## Salmo salar LOC106613533, Galectin-3-binding protein A-like

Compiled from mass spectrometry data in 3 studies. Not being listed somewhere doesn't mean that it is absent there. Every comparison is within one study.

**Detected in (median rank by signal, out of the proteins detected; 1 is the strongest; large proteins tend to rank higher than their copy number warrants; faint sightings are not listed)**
blood serum: #260 of 440 (1 study)
blood plasma: #260 of 370 (1 study)
optic tectum: #3300 of 9400 (1 study)
cerebellum: #3600 of 9300 (1 study)
medulla oblongata: #5600 of 9100 (1 study)
telencephalon: #6000 of 9700 (1 study)